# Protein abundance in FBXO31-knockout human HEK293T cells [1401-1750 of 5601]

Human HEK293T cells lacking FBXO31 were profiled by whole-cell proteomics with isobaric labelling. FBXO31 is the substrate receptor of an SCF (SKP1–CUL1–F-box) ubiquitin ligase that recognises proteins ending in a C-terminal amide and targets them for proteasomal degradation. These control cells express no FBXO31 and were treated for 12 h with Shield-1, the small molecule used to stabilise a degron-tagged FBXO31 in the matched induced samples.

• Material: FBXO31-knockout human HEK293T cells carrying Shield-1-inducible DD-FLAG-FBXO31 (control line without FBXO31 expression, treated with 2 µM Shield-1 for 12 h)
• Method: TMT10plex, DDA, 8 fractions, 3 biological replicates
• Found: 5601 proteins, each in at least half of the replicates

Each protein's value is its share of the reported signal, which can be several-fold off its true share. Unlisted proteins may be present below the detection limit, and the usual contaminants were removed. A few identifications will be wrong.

CETN2: 0.019%; TRIP11: 0.019%; ZMAT2: 0.019%; RCN2: 0.019%; PCMT1: 0.019%; TRMT1L: 0.019%; SAMM50: 0.019%; UBE4B: 0.019%; ITSN1: 0.019%; NUP54: 0.019%; ATP6V1C1: 0.019%; KPNA4: 0.019%; AKT2: 0.019%; DHX8: 0.019%; PHAX: 0.019%; LRRFIP1: 0.019%; STK26: 0.019%; DTYMK: 0.019%; EHD4: 0.019%; DIMT1: 0.019%; SNRPB2: 0.019%; STAT3: 0.019%; YES1: 0.019%; MRPS15: 0.019%; CTBP1: 0.019%; INF2: 0.019%; IVD: 0.019%.
UQCRB: 0.019%; RNMT: 0.019%; NLN: 0.019%; ERH: 0.019%; EIF2AK2: 0.019%; TMTC3: 0.019%; GCC2: 0.019%; RBM19: 0.019%; VPS29: 0.019%; COPE: 0.019%; RPS5: 0.019%; TARS2: 0.019%; PTMS: 0.019%; NOP16: 0.019%; HMMR: 0.019%; GRSF1: 0.019%; OXA1L: 0.019%; CLTA: 0.019%; PPP2R1B: 0.019%; NBN: 0.019%; AIP: 0.019%; ITPR3: 0.019%; CMBL: 0.019%; TACC3: 0.019%; CFL2: 0.019%; NCLN: 0.019%; CMAS: 0.019%.
EFL1: 0.019%; WDR12: 0.019%; PLK1: 0.019%; FLOT2: 0.019%; MAP1S: 0.019%; TPD52L2: 0.019%; MTHFD2: 0.019%; UBFD1: 0.019%; URB2: 0.019%; EXOC8: 0.019%; UBLCP1: 0.019%; PURA: 0.019%; TIPRL: 0.019%; ABCB1: 0.019%; MRPL11: 0.019%; AK1: 0.019%; TMED2: 0.018%; CHAF1A: 0.018%; NIBAN2: 0.018%; RABEP1: 0.018%; AK4: 0.018%; YY1: 0.018%; PSMD4: 0.018%; MFAP1: 0.018%; U2AF2: 0.018%; XRCC1: 0.018%; EPS15: 0.018%.
ATP6V0A1: 0.018%; SMPD4: 0.018%; SCFD1: 0.018%; SARS2: 0.018%; FKBP10: 0.018%; SCAF8: 0.018%; GLUL: 0.018%; TMED10: 0.018%; MESD: 0.018%; EPHA2: 0.018%; AKAP8: 0.018%; GRPEL1: 0.018%; SRPRB: 0.018%; SLC4A1AP: 0.018%; VAT1: 0.018%; NLE1: 0.018%; CCDC138: 0.018%; ARFGEF2: 0.018%; FAM120A: 0.018%; DHX36: 0.018%; MRPL3: 0.018%; H1-3: 0.018%; NOL7: 0.018%; ALDH5A1: 0.018%; UTP11: 0.018%; XAB2: 0.018%; VIRMA: 0.018%.
SGPL1: 0.018%; SOD2: 0.018%; SETD3: 0.018%; INCENP: 0.018%; THOC5: 0.018%; DMAP1: 0.018%; ORC2: 0.018%; PPWD1: 0.018%; SNX5: 0.018%; ERP44: 0.018%; KIN: 0.018%; EPS15L1: 0.018%; TSFM: 0.018%; ROCK1: 0.018%; RAB18: 0.018%; GGCT: 0.018%; COA7: 0.018%; PPIL1: 0.018%; NT5DC1: 0.018%; UGDH: 0.018%; NPLOC4: 0.018%; UBE4A: 0.018%; EXOC3: 0.018%; METAP2: 0.018%; BCCIP: 0.018%; MRPL37: 0.018%; ZFYVE16: 0.018%.
SLC25A1: 0.018%; UPF2: 0.018%; NOB1: 0.018%; ADD1: 0.018%; GTF3C5: 0.018%; USP48: 0.018%; RBM8A: 0.018%; CYCS: 0.018%; CNN2: 0.018%; UCHL5: 0.018%; MMS19: 0.018%; PRDX4: 0.018%; CAPN1: 0.018%; GORASP2: 0.018%; PAPSS1: 0.018%; EIF5: 0.018%; ISOC1: 0.018%; GOPC: 0.018%; AGK: 0.018%; PPT1: 0.018%; RAB35: 0.017%; EXOC7: 0.017%; EXOC6: 0.017%; PPP2R5D: 0.017%; PEPD: 0.017%; TOMM40: 0.017%; PAXBP1: 0.017%.
ACSL3: 0.017%; SEC22B: 0.017%; C1QBP: 0.017%; WDR18: 0.017%; MRPL39: 0.017%; TST: 0.017%; ATP5IF1: 0.017%; DCAF13: 0.017%; PC: 0.017%; NELFB: 0.017%; USP11: 0.017%; ANKRD17: 0.017%; DDT: 0.017%; CCNT1: 0.017%; HACD3: 0.017%; AMPD2: 0.017%; SLC25A11: 0.017%; HERC2: 0.017%; OTUB1: 0.017%; HTT: 0.017%; RAB3GAP1: 0.017%; SMARCAD1: 0.017%; HIBCH: 0.017%; RBM27: 0.017%; SUMO2: 0.017%; NUF2: 0.017%; DDAH1: 0.017%.
GOLIM4: 0.017%; MRPS9: 0.017%; ANXA4: 0.017%; EP300: 0.017%; UBE2K: 0.017%; CAB39: 0.017%; DPM1: 0.017%; FDPS: 0.017%; MORF4L2: 0.017%; ATP5PD: 0.017%; HSDL2: 0.017%; EDC3: 0.017%; USP36: 0.017%; SERF2: 0.017%; PFDN1: 0.017%; ANAPC1: 0.017%; SRFBP1: 0.017%; SEPTIN11: 0.017%; PSMB6: 0.017%; GNA11: 0.017%; GTF3C4: 0.017%; MAD1L1: 0.017%; HLCS: 0.017%; HLTF: 0.017%; SEC23B: 0.017%; WDR46: 0.017%; LSG1: 0.017%.
VPS26A: 0.017%; POLR1B: 0.017%; FERMT2: 0.017%; CLCC1: 0.017%; PYCR2: 0.017%; IWS1: 0.017%; SEC23A: 0.017%; RFC5: 0.017%; MEPCE: 0.017%; SEH1L: 0.017%; RAB1A: 0.017%; NMD3: 0.017%; NOL9: 0.017%; MAP1A: 0.017%; HMBS: 0.017%; VWA8: 0.017%; TBK1: 0.017%; MYO1D: 0.017%; MANF: 0.017%; LMAN2: 0.017%; COQ8A: 0.017%; NCAPG2: 0.017%; TP53: 0.017%; NUCB1: 0.017%; MAP2K3: 0.017%; DCUN1D5: 0.017%; HEXA: 0.017%.
SCAF4: 0.017%; ANKLE2: 0.017%; G3BP2: 0.017%; WDR26: 0.017%; COPS6: 0.017%; CBX1: 0.017%; PRKAR1A: 0.017%; PPFIA1: 0.017%; NDUFV1: 0.017%; ATRX: 0.017%; UFD1: 0.017%; VPS4B: 0.017%; CHAF1B: 0.017%; TMED4: 0.017%; CELF2: 0.017%; ALDH3A2: 0.016%; ACAT2: 0.016%; IRGQ: 0.016%; TP53BP2: 0.016%; ARPC1A: 0.016%; GMNN: 0.016%; TLK2: 0.016%; FABP5: 0.016%; CLIC1: 0.016%; COTL1: 0.016%; FAM3C: 0.016%; PRPSAP2: 0.016%.
RBM12B: 0.016%; NOM1: 0.016%; GNL3L: 0.016%; TMF1: 0.016%; MTPAP: 0.016%; DHRS4: 0.016%; CPSF3: 0.016%; RFC2: 0.016%; SMARCD2: 0.016%; DCTN4: 0.016%; UBE2T: 0.016%; PSMB2: 0.016%; TTC4: 0.016%; ZMYND8: 0.016%; RAC1: 0.016%; AARS2: 0.016%; H3-7: 0.016%; CDC23: 0.016%; DAP3: 0.016%; CDKAL1: 0.016%; AK3: 0.016%; EDRF1: 0.016%; MYG1: 0.016%; RCOR1: 0.016%; GNAS: 0.016%; UBE2N: 0.016%; AKR7A2: 0.016%.
VPS33A: 0.016%; U2AF1: 0.016%; ARPC4: 0.016%; NAA16: 0.016%; IFIT5: 0.016%; AACS: 0.016%; PIP4K2C: 0.016%; PYM1: 0.016%; ZNF622: 0.016%; MOGS: 0.016%; HMOX2: 0.016%; KYAT3: 0.016%; DBNL: 0.016%; MYEF2: 0.016%; ATAD1: 0.016%; ARPC1B: 0.016%; CLNS1A: 0.016%; GSTM3: 0.016%; AKAP1: 0.016%; CHMP2A: 0.016%; TRAPPC3: 0.016%; CCNB1: 0.016%; EIF2B4: 0.016%; RBM3: 0.016%; GLMN: 0.016%; ASH2L: 0.016%; ADRM1: 0.016%.
CAT: 0.016%; EIF2D: 0.016%; YEATS4: 0.016%; MRPL1: 0.016%; TOR1AIP1: 0.016%; CHUK: 0.016%; NAXE: 0.016%; WDHD1: 0.016%; HEXIM1: 0.016%; MBD3: 0.016%; NIP7: 0.016%; NSRP1: 0.016%; RNPS1: 0.016%; PTGES3: 0.016%; CSNK1A1: 0.016%; EEF1E1: 0.016%; CELF1: 0.016%; OSBPL9: 0.016%; ATP6V0D1: 0.016%; SLC1A5: 0.016%; GYS1: 0.016%; CFDP1: 0.016%; SNU13: 0.016%; CIP2A: 0.016%; NUP85: 0.016%; CPT2: 0.015%.